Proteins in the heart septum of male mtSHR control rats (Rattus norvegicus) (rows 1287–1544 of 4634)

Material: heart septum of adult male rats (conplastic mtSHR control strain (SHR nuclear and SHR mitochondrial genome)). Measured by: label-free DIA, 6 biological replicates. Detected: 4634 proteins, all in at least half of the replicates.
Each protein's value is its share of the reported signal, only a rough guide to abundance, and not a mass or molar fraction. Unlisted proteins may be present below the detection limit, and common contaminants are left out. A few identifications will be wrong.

1287. Xaa-Pro dipeptidase (Pepd): 42 ppm
1288. Glutaredoxin-3 (Glrx3): 42 ppm
1289. Evolutionarily conserved signaling intermediate in Toll pathway, mitochondrial (Ecsit): 42 ppm
1290. Staphylococcal nuclease domain-containing protein 1 (Snd1): 42 ppm
1291. Nuclear ubiquitous casein and cyclin-dependent kinase substrate 1 (Nucks1): 42 ppm
1292. B-cell receptor-associated protein (Bcap31): 42 ppm
1293. Adrenodoxin, mitochondrial (Fdx1): 42 ppm
1294. 26S proteasome non-ATPase regulatory subunit 4 (Psmd4): 42 ppm
1295. COP9 signalosome complex subunit 2 (Cops2): 42 ppm
1296. 26S proteasome non-ATPase regulatory subunit 5 (Psmd5): 42 ppm
1297. Methyltransferase like 7A (Mettl7a): 42 ppm
1298. Myristoylated alanine-rich C-kinase substrate (Marcks): 41 ppm
1299. Apolipoprotein A-IV (Apoa4): 41 ppm
1300. Microtubule-associated protein RP/EB family member 2 (Mapre2): 41 ppm
1301. Aminopeptidase-like 1 (Npepl1): 41 ppm
1302. acetyl-CoA carboxylase (Acacb): 41 ppm
1303. CDP-diacylglycerol--inositol 3-phosphatidyltransferase (Cdipt): 41 ppm
1304. Deaminated glutathione amidase (Nit1): 41 ppm
1305. Large ribosomal subunit protein uL23 (Rpl23a): 41 ppm
1306. 5'-deoxynucleotidase HDDC2 (Hddc2): 41 ppm
1307. Guanine nucleotide-binding protein subunit gamma (Gng12): 41 ppm
1308. ATP-binding cassette sub-family F member 1 (Abcf1): 41 ppm
1309. V-type proton ATPase subunit E 1 (Atp6v1e1): 41 ppm
1310. Dual specificity protein phosphatase (Dusp3): 41 ppm
1311. Erythrocyte membrane protein band 4.2 (Epb42): 41 ppm
1312. Thioredoxin-related transmembrane protein 2 (Tmx2): 41 ppm
1313. NADPH--cytochrome P450 reductase (Por): 41 ppm
1314. AP-1 complex subunit beta-1 (Ap1b1): 41 ppm
1315. COP9 signalosome complex subunit 6 (Cops6): 40 ppm
1316. RT1 class I, locus CE16 (RT1-CE16): 40 ppm
1317. RNA-splicing ligase RtcB homolog (Rtcb): 40 ppm
1318. RAN binding protein 1 (Ranbp1): 40 ppm
1319. Collagen alpha-1(V) chain (Col5a1): 40 ppm
1320. Serine hydrolase RBBP9 (Rbbp9): 40 ppm
1321. Splicing factor 3b, subunit 2 (Sf3b2): 40 ppm
1322. Mitochondrial intermembrane space import and assembly protein 40 (Chchd4): 40 ppm
1323. Caveolin-3 (Cav3): 40 ppm
1324. Uncharacterized protein (Apol11a): 40 ppm
1325. guanylate kinase (Guk1): 40 ppm
1326. NADPH-dependent 3-demethoxyubiquinone 3-hydroxylase, mitochondrial (Coq7): 40 ppm
1327. von Willebrand factor A domain-containing protein 1 (Vwa1): 40 ppm
1328. Mitochondrial disaggregase (Clpb): 40 ppm
1329. Ig gamma-2C chain C region (P20762): 40 ppm
1330. Small ribosomal subunit protein mS39 (Ptcd3): 40 ppm
1331. Ig-like domain-containing protein (ENSRNOG00000064086): 40 ppm
1332. Microtubule-associated protein RP/EB family member 3 (Mapre3): 40 ppm
1333. Steryl-sulfatase (Sts): 40 ppm
1334. Polypyrimidine tract-binding protein 1 (Ptbp1): 40 ppm
1335. Phosphatidylinositol transfer protein alpha isoform (Pitpna): 39 ppm
1336. Inosine triphosphate pyrophosphatase (Itpa): 39 ppm
1337. Malignant T-cell-amplified sequence 1 (Mcts1): 39 ppm
1338. Microtubule-associated protein RP/EB family member 1 (Mapre1): 39 ppm
1339. Leukotriene A-4 hydrolase (Lta4h): 39 ppm
1340. Alpha-centractin (Actr1a): 39 ppm
1341. Copine 3 (Cpne3): 39 ppm
1342. m-AAA protease-interacting protein 1, mitochondrial (Maip1): 39 ppm
1343. Calpastatin (Cast): 39 ppm
1344. D-lactate dehydrogenase (cytochrome) (Ldhd): 39 ppm
1345. Small muscular protein (Smpx): 39 ppm
1346. HtrA serine peptidase 2 (Htra2): 38 ppm
1347. Serpin family F member 2 (Serpinf2): 38 ppm
1348. Tubulin polymerization-promoting protein (Tppp): 38 ppm
1349. Microtubule-associated protein 1A (Map1a): 38 ppm
1350. Protein phosphatase 1 regulatory subunit 12A (Ppp1r12a): 38 ppm
1351. Leucyl-cystinyl aminopeptidase (Lnpep): 38 ppm
1352. Coatomer subunit delta (Arcn1): 38 ppm
1353. RB binding protein 4, chromatin remodeling factor (Rbbp4): 38 ppm
1354. Ubiquitin recognition factor in ER-associated degradation protein 1 (Ufd1): 38 ppm
1355. Echinoderm microtubule-associated protein-like 2 (Eml2): 38 ppm
1356. Mitochondrial ribosomal protein L18 (Mrpl18): 38 ppm
1357. Dipeptidyl peptidase 1 (Ctsc): 38 ppm
1358. Myopalladin (Mypn): 38 ppm
1359. Monoglyceride lipase (Mgll): 38 ppm
1360. Isoamyl acetate-hydrolyzing esterase 1 homolog (Iah1): 38 ppm
1361. Thioredoxin, mitochondrial (Txn2): 38 ppm
1362. Glutathione S-transferase LANCL1 (Lancl1): 38 ppm
1363. Protein S100-A4 (S100a4): 38 ppm
1364. EPM2A interacting protein 1 (Epm2aip1): 38 ppm
1365. Signal transducer and activator of transcription (Stat1): 38 ppm
1366. ATP-dependent RNA helicase DDX1 (Ddx1): 37 ppm
1367. Quinone oxidoreductase (Cryz): 37 ppm
1368. Filamin B (Flnb): 37 ppm
1369. RNA-binding protein FXR1 (Fxr1): 37 ppm
1370. ADP-ribosylation factor-like protein 8B (Arl8b): 37 ppm
1371. Protein MEMO1 (Memo1): 37 ppm
1372. Phosphopantothenoylcysteine synthetase (Ppcs): 37 ppm
1373. COP9 signalosome complex subunit 3 (Cops3): 37 ppm
1374. Small ribosomal subunit protein bS16m (Mrps16): 37 ppm
1375. Glutamyl-tRNA(Gln) amidotransferase subunit C, mitochondrial (Gatc): 37 ppm
1376. polyribonucleotide nucleotidyltransferase (Pnpt1): 37 ppm
1377. Similar to RIKEN cDNA 1300017J02 (Inhca): 37 ppm
1378. Guanine nucleotide-binding protein subunit alpha-11 (Gna11): 37 ppm
1379. Peptidyl-prolyl cis-trans isomerase FKBP4 (Fkbp4): 37 ppm
1380. KN motif and ankyrin repeat domain-containing protein 2 (Kank2): 37 ppm
1381. Protein CDV3 homolog (Cdv3): 37 ppm
1382. Solute carrier family 12 member 7 (Slc12a7): 37 ppm
1383. Small nuclear ribonucleoprotein-associated protein B (Snrpb/Snrpn): 37 ppm
1384. Sirtuin 3 (Sirt3): 37 ppm
1385. Ig-like domain-containing protein (ENSRNOG00000066406): 37 ppm
1386. Dehydrogenase/reductase SDR family member 6 (Bdh2): 37 ppm
1387. Plasma protease C1 inhibitor (Serping1): 36 ppm
1388. Elastin microfibril interfacer 1 (Emilin1): 36 ppm
1389. Fascin (Fscn1): 36 ppm
1390. Myocardial zonula adherens protein (Myzap): 36 ppm
1391. Glutathione S-transferase Mu 5 (Gstm5): 36 ppm
1392. Cytochrome c oxidase assembly homolog COX15 (Cox15): 36 ppm
1393. Hypoxia up-regulated protein 1 (Hyou1): 36 ppm
1394. Transforming protein RhoA (Rhoa): 36 ppm
1395. AP-2 complex subunit alpha (Ap2a1): 36 ppm
1396. Tyrosine--tRNA ligase, cytoplasmic (Yars1): 36 ppm
1397. Lambda-crystallin homolog (Cryl1): 36 ppm
1398. Small nuclear ribonucleoprotein Sm D2 (Snrpd2): 35 ppm
1399. Trimethyllysine dioxygenase, mitochondrial (Tmlhe): 35 ppm
1400. Phosphoethanolamine/phosphocholine phosphatase 1 (Phospho1): 35 ppm
1401. Protein transport protein Sec31A (Sec31a): 35 ppm
1402. Ig-like domain-containing protein (ENSRNOG00000064886): 35 ppm
1403. Xin actin-binding repeat-containing protein 2 (Xirp2): 35 ppm
1404. Frataxin, mitochondrial (Fxn): 35 ppm
1405. NAD-dependent protein deacetylase sirtuin-2 (Sirt2): 35 ppm
1406. Ribosome-releasing factor 2, mitochondrial (Gfm2): 35 ppm
1407. Catenin delta 1 (Ctnnd1): 35 ppm
1408. NADH dehydrogenase [ubiquinone] 1 subunit C1, mitochondrial (Ndufc1): 35 ppm
1409. COP9 signalosome subunit 7A (Cops7a): 35 ppm
1410. Myotubularin (Mtm1): 35 ppm
1411. Leucine-rich repeat-containing 10 (Lrrc10): 35 ppm
1412. COX assembly mitochondrial protein (Cmc2): 35 ppm
1413. Leucine-rich repeat-containing protein 59 (Lrrc59): 35 ppm
1414. Eukaryotic translation initiation factor 3 subunit L (Eif3l): 35 ppm
1415. Eukaryotic translation initiation factor 5B (Eif5b): 35 ppm
1416. Ras-related protein Rab-35 (Rab35): 35 ppm
1417. Eukaryotic translation initiation factor 6 (Eif6): 35 ppm
1418. Isoaspartyl peptidase/L-asparaginase (Asrgl1): 35 ppm
1419. Intercellular adhesion molecule 2 (Icam2): 35 ppm
1420. Nudix hydrolase 8 (Nudt8): 35 ppm
1421. LIM and SH3 domain protein 1 (Lasp1): 35 ppm
1422. Serine/threonine-protein phosphatase 2A activator (Ptpa): 34 ppm
1423. Transferrin receptor protein 1 (Tfrc): 34 ppm
1424. Phosphatidate cytidylyltransferase 2 (Cds2): 34 ppm
1425. ATP-dependent clpX-like chaperone, mitochondrial (Clpx): 34 ppm
1426. Ras-related protein Rab-2A (Rab2a): 34 ppm
1427. Probable ATP-dependent RNA helicase DDX5 (Ddx5): 34 ppm
1428. Na(+)/H(+) exchange regulatory cofactor NHE-RF2 (Nherf2): 34 ppm
1429. Costars family protein ABRACL (Abracl): 34 ppm
1430. Importin subunit alpha (Kpna3): 34 ppm
1431. Non-POU domain-containing octamer-binding protein (Nono): 34 ppm
1432. Clathrin light chain A (Clta): 34 ppm
1433. Peroxisomal membrane protein 2 (Pxmp2): 34 ppm
1434. Phosphatidylserine lipase ABHD16A (Abhd16a): 34 ppm
1435. Eukaryotic peptide chain release factor subunit 1 (Etf1): 34 ppm
1436. Protein transport protein SEC23 (Sec23a): 34 ppm
1437. SEC61 translocon subunit alpha 2 (Sec61a2): 34 ppm
1438. acid phosphatase (Acp6): 34 ppm
1439. Erythrocyte membrane protein band 4.1-like 2 (Epb41l2): 34 ppm
1440. A-kinase anchor protein 1, mitochondrial (Akap1): 34 ppm
1441. Ig-like domain-containing protein (LOC100361052): 34 ppm
1442. Protein kinase C and casein kinase substrate in neurons 3 (Pacsin3): 34 ppm
1443. Aldo-keto reductase family 1, member B8 (Akr1b10): 34 ppm
1444. Transcriptional regulator protein Pur-beta (Purb): 34 ppm
1445. PITH domain containing 1 (Pithd1): 33 ppm
1446. Vesicle-fusing ATPase (Nsf): 33 ppm
1447. 5'-AMP-activated protein kinase catalytic subunit alpha-2 (Prkaa2): 33 ppm
1448. Cullin 4A (Cul4a): 33 ppm
1449. Eukaryotic translation initiation factor 3 subunit B (Eif3b): 33 ppm
1450. Tumor susceptibility gene 101 protein (Tsg101): 33 ppm
1451. Small ribosomal subunit protein mS40 (Mrps18b): 33 ppm
1452. RNA-binding protein with multiple splicing (Rbpms): 33 ppm
1453. General vesicular transport factor p115 (Uso1): 33 ppm
1454. NADH dehydrogenase [ubiquinone] 1 alpha subcomplex assembly factor 3 (Ndufaf3): 33 ppm
1455. Calcium/calmodulin-dependent protein kinase type II subunit beta (Camk2b): 33 ppm
1456. ATP binding cassette subfamily B member 10 (Abcb10): 33 ppm
1457. CD34 molecule (Cd34): 33 ppm
1458. LIM domain 7 (Lmo7): 33 ppm
1459. GCN1 activator of EIF2AK4 (Gcn1): 33 ppm
1460. Serine/threonine-protein phosphatase PP1-alpha catalytic subunit (Ppp1ca): 33 ppm
1461. Trafficking protein particle complex subunit 3 (Trappc3): 33 ppm
1462. Interferon-inducible double-stranded RNA-dependent protein kinase activator A (Prkra): 33 ppm
1463. Growth factor receptor-bound protein 14 (Grb14): 33 ppm
1464. Translin (Tsn): 32 ppm
1465. Mitochondrial import inner membrane translocase subunit TIM23 (Timm23b): 32 ppm
1466. Programmed cell death 5 (Pdcd5): 32 ppm
1467. Apolipoprotein C-I (Apoc1): 32 ppm
1468. Microtubule-associated protein tau (Mapt): 32 ppm
1469. Ubiquitin-like modifier-activating enzyme 5 (Uba5): 32 ppm
1470. Large ribosomal subunit protein mL62 (Mrpl58): 32 ppm
1471. Charged multivesicular body protein 4B (Chmp4b): 32 ppm
1472. cAMP-regulated phosphoprotein 19 (Arpp19): 32 ppm
1473. 14-3-3 protein beta/alpha (Ywhab): 32 ppm
1474. Threonine--tRNA ligase 1, cytoplasmic (Tars1): 32 ppm
1475. Splicing factor U2AF subunit (U2af2): 32 ppm
1476. Astrocytic phosphoprotein PEA-15 (Pea15): 32 ppm
1477. Alpha-parvin (Parva): 32 ppm
1478. Glucosidase II alpha subunit (Ganab): 32 ppm
1479. Serine/threonine-protein kinase Nek7 (Nek7): 32 ppm
1480. G-protein-signaling modulator 1 (Gpsm1): 32 ppm
1481. Mitogen-activated protein kinase 3 (Mapk3): 32 ppm
1482. Mitochondrial Rho GTPase 2 (Rhot2): 32 ppm
1483. AP-1 complex subunit gamma (Ap1g1): 32 ppm
1484. Mitochondrial chaperone BCS1 (Bcs1l): 32 ppm
1485. Growth factor receptor-bound protein 2 (Grb2): 32 ppm
1486. Coatomer subunit beta' (Copb2): 32 ppm
1487. Popeye domain-containing protein 1 (Popdc1): 32 ppm
1488. Ig-like domain-containing protein (ENSRNOG00000067934): 32 ppm
1489. Large ribosomal subunit protein eL38 (Rpl38): 32 ppm
1490. Gamma-enolase (Eno2): 32 ppm
1491. Metalloreductase STEAP4 (Steap4): 32 ppm
1492. Nuclear protein localization protein 4 homolog (Nploc4): 31 ppm
1493. BolA family member 1 (Bola1): 31 ppm
1494. Actin-related protein 2/3 complex subunit 5 (Arpc5): 31 ppm
1495. Methylthioribose-1-phosphate isomerase (Mri1): 31 ppm
1496. SAP domain-containing ribonucleoprotein (Sarnp): 31 ppm
1497. Ubiquitin-like protein 5 (Ubl5): 31 ppm
1498. Epoxide hydrolase 1 (Ephx1): 31 ppm
1499. Copine-1 (Cpne1): 31 ppm
1500. 5'-nucleotidase (Nt5c3a): 31 ppm
1501. DEF6 guanine nucleotide exchange factor (Def6): 31 ppm, seen in 3 of 6
1502. Nucleobindin-1 (Nucb1): 31 ppm
1503. Mitofusin-1 (Mfn1): 31 ppm
1504. Syntaxin binding protein 3 (Stxbp3): 31 ppm
1505. Eukaryotic translation initiation factor 2 subunit 3, Y-linked (Eif2s3y): 31 ppm
1506. GMP synthase [glutamine-hydrolyzing] (Gmps): 31 ppm
1507. NAD-dependent protein deacylase sirtuin-5, mitochondrial (Sirt5): 31 ppm
1508. Signal peptidase complex subunit 2 (Spcs2): 31 ppm
1509. Alpha-adducin (Add1): 31 ppm
1510. Four and a half LIM domains 3 (Fhl3): 31 ppm
1511. Large ribosomal subunit protein mL37 (Mrpl37): 31 ppm
1512. Cytochrome c oxidase assembly protein COX19 (Cox19): 31 ppm
1513. Eukaryotic translation initiation factor 3 subunit G (Eif3g): 31 ppm
1514. G-rich RNA sequence binding factor 1 (Grsf1): 31 ppm
1515. Trans-2,3-enoyl-CoA reductase-like (Tecrl): 31 ppm
1516. Acyl-coenzyme A diphosphatase NUDT19 (Nudt19): 30 ppm
1517. Endoribonuclease LACTB2 (Lactb2): 30 ppm
1518. Endoplasmic reticulum resident protein 44 (Erp44): 30 ppm
1519. Importin 7 (Ipo7): 30 ppm
1520. A-kinase anchor protein 2 (Akap2): 30 ppm
1521. Heterogeneous nuclear ribonucleoprotein F (Hnrnpf): 30 ppm
1522. Rho-associated protein kinase 2 (Rock2): 30 ppm
1523. Ubiquitin carboxyl-terminal hydrolase isozyme L3 (Uchl3): 30 ppm
1524. Mitochondrial ribosomal protein S28 (Mrps28): 30 ppm
1525. Phosphatidylinositol-binding clathrin assembly protein (Picalm): 30 ppm
1526. IQ motif containing GTPase activating protein 1 (Iqgap1): 30 ppm
1527. Peptidyl-prolyl cis-trans isomerase (Ppih): 30 ppm
1528. Cytoskeleton-associated protein 4 (Ckap4): 30 ppm
1529. Mitochondrial intermediate peptidase (Mipep): 30 ppm
1530. Rap guanine nucleotide exchange factor 1 (Rapgef1): 30 ppm
1531. Mitochondrial antiviral-signaling protein (Mavs): 30 ppm
1532. AP-2 complex subunit sigma (Ap2s1): 30 ppm
1533. Carbonic anhydrase 14 (Car14): 30 ppm
1534. GDP-L-fucose synthase (Gfus): 30 ppm
1535. UPF1, RNA helicase and ATPase (Upf1): 30 ppm
1536. Large ribosomal subunit protein eL43 (Rpl37a): 30 ppm
1537. Protein LYRIC (Mtdh): 30 ppm
1538. Far upstream element-binding protein 1 (Fubp1): 30 ppm
1539. Coatomer subunit beta (Copb1): 30 ppm
1540. Glutathione S-transferase theta-2 (Gstt2): 30 ppm
1541. Jupiter microtubule associated homolog 1 (Jpt1): 30 ppm
1542. Prolyl endopeptidase (Prep): 29 ppm
1543. Ankyrin-3 (Ank3): 29 ppm
1544. Kinectin 1 (Ktn1): 29 ppm